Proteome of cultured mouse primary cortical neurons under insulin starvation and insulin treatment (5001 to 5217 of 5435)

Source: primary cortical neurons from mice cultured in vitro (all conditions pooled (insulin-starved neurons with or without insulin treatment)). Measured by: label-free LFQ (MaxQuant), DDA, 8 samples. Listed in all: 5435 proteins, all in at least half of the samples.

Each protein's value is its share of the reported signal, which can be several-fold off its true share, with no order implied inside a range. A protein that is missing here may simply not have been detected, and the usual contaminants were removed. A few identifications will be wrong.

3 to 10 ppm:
- Aagab Alpha- and gamma-adaptin-binding protein p34
- Aars2 Alanine--tRNA ligase, mitochondrial
- Aasdhppt L-aminoadipate-semialdehyde dehydrogenase-phosphopantetheinyl transferase
- Abcb10 ATP-binding cassette sub-family B member 10, mitochondrial
- Acp6 Lysophosphatidic acid phosphatase type 6
- Acss2 Acetyl-coenzyme A synthetase, cytoplasmic
- Adcy1 Adenylate cyclase type 1
- Adcy5 Adenylate cyclase type 5
- Aff4 AF4/FMR2 family member 4
- Ak5 Adenylate kinase isoenzyme 5
- Aldob Fructose-bisphosphate aldolase B
- Alpl Alkaline phosphatase, tissue-nonspecific isozyme
- Arhgap12 Rho GTPase-activating protein 12
- Arhgef1 Rho guanine nucleotide exchange factor 1
- Arln Sarcoplasmic/endoplasmic reticulum calcium ATPase regulator ARLN
- Armt1 Damage-control phosphatase ARMT1
- Asap1 Arf-GAP with SH3 domain, ANK repeat and PH domain-containing protein 1
- Ascc1 Activating signal cointegrator 1 complex subunit 1
- Ass1 Argininosuccinate synthase
- B4galnt1 Beta-1,4 N-acetylgalactosaminyltransferase 1
- B4galt7 Beta-1,4-galactosyltransferase 7
- Becn1 Beclin-1
- Bet1 BET1 homolog
- Bloc1s4 Biogenesis of lysosome-related organelles complex 1 subunit 4
- Bltp3a Bridge-like lipid transfer protein family member 3A
- Cacna1b Voltage-dependent N-type calcium channel subunit alpha-1B
- Cacna1e Voltage-dependent R-type calcium channel subunit alpha-1E
- Cacng8 Voltage-dependent calcium channel gamma-8 subunit
- Cbfb Core-binding factor subunit beta
- Cbx4 E3 SUMO-protein ligase CBX4
- Cdc123 Translation initiation factor eIF2 assembly protein
- Celsr2 Cadherin EGF LAG seven-pass G-type receptor 2
- Chkb Choline/ethanolamine kinase
- Clcn7 H(+)/Cl(-) exchange transporter 7
- Cmss1 Protein CMSS1
- Cnot6 CCR4-NOT transcription complex subunit 6
- Cog1 Conserved oligomeric Golgi complex subunit 1
- Cog8 Conserved oligomeric Golgi complex subunit 8
- Ctdp1 RNA polymerase II subunit A C-terminal domain phosphatase
- Cuedc2 CUE domain-containing protein 2
- Cx3cl1 Fractalkine
- Cyp4x1 Cytochrome P450 4X1
- Cyth1 Cytohesin-1
- Dcaf1 DDB1- and CUL4-associated factor 1
- Dcun1d3 DCN1-like protein 3
- Dlg5 Disks large homolog 5
- Dock9 Dedicator of cytokinesis protein 9
- Dop1a Protein DOP1A
- Dpy19l3 Protein C-mannosyl-transferase DPY19L3
- Dsp Desmoplakin
- Dync2i2 Cytoplasmic dynein 2 intermediate chain 2
- Edem2 ER degradation-enhancing alpha-mannosidase-like protein 2
- Ednrb Endothelin receptor type B
- Elp6 Elongator complex protein 6
- F8a1 40-kDa huntingtin-associated protein
- Fam110b Protein FAM110B
- Fam234a Protein FAM234A
- Foxk2 Forkhead box protein K2
- Gabbr2 Gamma-aminobutyric acid type B receptor subunit 2
- Gabpa GA-binding protein alpha chain
- Gatad2a Transcriptional repressor p66 alpha
- Gemin4 Gem (Nuclear organelle) associated protein 4
- Ggct Gamma-glutamylcyclotransferase
- Gnpda2 Glucosamine-6-phosphate deaminase 2
- Gpam Glycerol-3-phosphate acyltransferase 1, mitochondrial
- Gpr89 Golgi pH regulator
- Grid1 Glutamate receptor ionotropic, delta-1
- Grik3 Glutamate receptor ionotropic, kainate 3
- Gtf2b Transcription initiation factor IIB
- Gtf2h2 General transcription factor IIH subunit 2
- H2-K1/H2-D1 H-2 class I histocompatibility antigen, K-B alpha chain
- H2ac20/Hist2h2aa1 Histone H2A type 2-C
- Hdac3 Histone deacetylase 3
- Hdhd5 Haloacid dehalogenase-like hydrolase domain-containing 5
- Heatr3 HEAT repeat-containing protein 3
- Heca Hdc homolog, cell cycle regulator
- Hira Protein HIRA
- Homer2 Homer protein homolog 2
- Htra1 Serine protease HTRA1
- Ift122 Intraflagellar transport protein 122 homolog
- Ift27 Intraflagellar transport protein 27 homolog
- Ints10 Integrator complex subunit 10
- Ints11 Integrator complex subunit 11
- Kat5 Histone acetyltransferase KAT5
- Kdm2a Lysine-specific demethylase 2A
- Klhdc4 Kelch domain-containing protein 4
- Klhl9/Klhl13 Kelch-like protein 9
- Ksr1 Kinase suppressor of Ras 1
- Lrfn1 Leucine-rich repeat and fibronectin type III domain-containing protein 1
- Lrig2 Leucine-rich repeats and immunoglobulin-like domains protein 2
- Lrrn1 Leucine-rich repeat neuronal protein 1
- Mafg/Maff Transcription factor MafG
- Magi3 Membrane-associated guanylate kinase, WW and PDZ domain-containing protein 3
- Malsu1 Mitochondrial assembly of ribosomal large subunit protein 1
- Map3k4 Mitogen-activated protein kinase kinase kinase 4
- Map4k3 Mitogen-activated protein kinase kinase kinase kinase 3
- Matcap1 Microtubule-associated tyrosine carboxypeptidase 1
- Med17 Mediator of RNA polymerase II transcription subunit 17
- Med23 Mediator of RNA polymerase II transcription subunit 23
- Med27 Mediator of RNA polymerase II transcription subunit 27
- Men1 Menin
- Micu2 Calcium uptake protein 2, mitochondrial
- Mon1b Vacuolar fusion protein MON1 homolog B
- Mrm1 rRNA methyltransferase 1, mitochondrial
- Msl3 MSL complex subunit 3
- Mtfmt Methionyl-tRNA formyltransferase, mitochondrial
- Mtmr6 Phosphatidylinositol-3,5-bisphosphate 3-phosphatase MTMR6
- Myadm Myeloid-associated differentiation marker
- Naa11 N-alpha-acetyltransferase 11
- Ndn Necdin
- Necab2 N-terminal EF-hand calcium-binding protein 2
- Nelfcd Negative elongation factor D
- Neurod2 Neurogenic differentiation factor 2
- Nop53 Ribosome biogenesis protein NOP53
- Ntan1 Protein N-terminal asparagine amidohydrolase
- Ntng2 Netrin-G2
- Omg Oligodendrocyte-myelin glycoprotein
- Pdlim5 PDZ and LIM domain protein 5
- Pex6 Peroxisomal ATPase PEX6
- Phf21a PHD finger protein 21A
- Pigg Phosphatidylinositol glycan anchor biosynthesis, class G
- Pikfyve 1-phosphatidylinositol 3-phosphate 5-kinase
- Pnpla6 Patatin-like phospholipase domain-containing protein 6
- Pphln1 Periphilin-1
- Ppp2r5a Serine/threonine-protein phosphatase 2A 56 kDa regulatory subunit alpha isoform
- Ppwd1 Peptidylprolyl isomerase domain and WD repeat-containing protein 1
- Prkd2/Prkd3/Prkd1 Serine/threonine-protein kinase D2
- Prrt1 Proline-rich transmembrane protein 1
- Psmd10 26S proteasome non-ATPase regulatory subunit 10
- Q922M7 Ashwin
- QNG1 Queuosine 5'-phosphate N-glycosylase/hydrolase
- Rabggtb Geranylgeranyl transferase type-2 subunit beta
- Rai1 Retinoic acid-induced protein 1
- Rasgrf2 Ras-specific guanine nucleotide-releasing factor 2
- Rbfox3 RNA binding protein fox-1 homolog 3
- Rbmx2 RNA-binding motif protein, X-linked 2
- Rc3h2/Rc3h1 Roquin-2
- Rcan2 Calcipressin-2
- Rgs10 Regulator of G-protein signaling 10
- Rint1 RAD50-interacting protein 1
- Rnasel 2-5A-dependent ribonuclease
- Rnaset2b/Rnaset2a Ribonuclease T2-B
- Rnf31 E3 ubiquitin-protein ligase RNF31
- Rnpc3 RNA-binding region-containing protein 3
- Rpp25l Ribonuclease P protein subunit p25-like protein
- Rrp15 RRP15-like protein
- Rufy1 RUN and FYVE domain-containing protein 1
- Sall2/Sall3/Sall1 Sal-like protein 2
- Samd1 Sterile alpha motif domain-containing protein 1
- Samd4b Protein Smaug homolog 2
- Scap Sterol regulatory element-binding protein cleavage-activating protein
- Scn2a Sodium channel protein type 2 subunit alpha
- Scrn2 Secernin-2
- Sdad1 Protein SDA1 homolog
- Sec16a Protein transport protein Sec16A
- Sec22a Vesicle-trafficking protein SEC22a
- Sec24a Protein transport protein Sec24A
- Selenon Selenoprotein N
- Sema4g Semaphorin-4G
- Setd2 Histone-lysine N-methyltransferase SETD2
- Sfr1 Swi5-dependent recombination DNA repair protein 1 homolog
- Sh3bgrl2 SH3 domain-binding glutamic acid-rich-like protein 2
- Shisa7 Protein shisa-7
- Siae Sialate O-acetylesterase
- Slc17a7 Vesicular glutamate transporter 1
- Slc25a15 Mitochondrial ornithine transporter 1
- Slc30a5 Proton-coupled zinc antiporter SLC30A5
- Slc35c1 GDP-fucose transporter 1
- Slc38a2 Sodium-coupled neutral amino acid symporter 2
- Slc9a7 Sodium/hydrogen exchanger 7
- Slx9 Ribosome biogenesis protein SLX9 homolog
- Smg9 Nonsense-mediated mRNA decay factor SMG9
- Smim26 Gene model 561, (NCBI)
- Smim7 Small integral membrane protein 7
- Snph Syntaphilin
- Snrk SNF-related serine/threonine-protein kinase
- Snx7 Sorting nexin-7
- Sox1 Transcription factor SOX-1
- Sppl3 Signal peptide peptidase-like 3
- Sptbn4 Spectrin beta chain
- St3gal5 Lactosylceramide alpha-2,3-sialyltransferase
- Svbp Small vasohibin-binding protein
- Taf6 Transcription initiation factor TFIID subunit 6
- Tap2 Antigen peptide transporter 2
- Tdrd7 Tudor domain-containing protein 7
- Ten1 CST complex subunit TEN1
- Tm7sf3 Transmembrane 7 superfamily member 3
- Tmem163 Transmembrane protein 163
- Tmem223 Transmembrane protein 223
- TMEM229B Transmembrane protein 229B
- Tmem59 Transmembrane protein 59
- Tor1b Torsin-1B
- Tppp3 Tubulin polymerization-promoting protein family member 3
- Trafd1 TRAF-type zinc finger domain-containing protein 1
- Trim27 Zinc finger protein RFP
- Trmt1l tRNA (guanine(27)-N(2))-dimethyltransferase
- Tspan7 Tetraspanin-7
- Ttc13 Tetratricopeptide repeat domain 13
- Ube3b Ubiquitin-protein ligase E3B
- Uck1 Uridine-cytidine kinase 1
- Upf3b UPF3 regulator of nonsense transcripts homolog B (yeast)
- Usf2 Upstream stimulatory factor 2
- Usp18 Ubl carboxyl-terminal hydrolase 18
- Usp33 Ubiquitin carboxyl-terminal hydrolase 33
- Utp14a U3 small nucleolar RNA-associated protein 14 homolog A
- Vps13a Intermembrane lipid transfer protein VPS13A
- Vps37a Vacuolar protein sorting-associated protein 37A
- Vps9d1 VPS9 domain-containing protein 1
- Wfs1 Wolframin
- Wnk3 Serine/threonine-protein kinase WNK3
- Xrcc6 X-ray repair cross-complementing protein 6
- Yipf1 Protein YIPF1
- Zc3hav1 Zinc finger CCCH-type antiviral protein 1
- Zer1 Protein zer-1 homolog
- Zfta Zinc finger translocation-associated protein
- Zgpat Zinc finger CCCH-type with G patch domain-containing protein
- Znf706 Zinc finger protein 706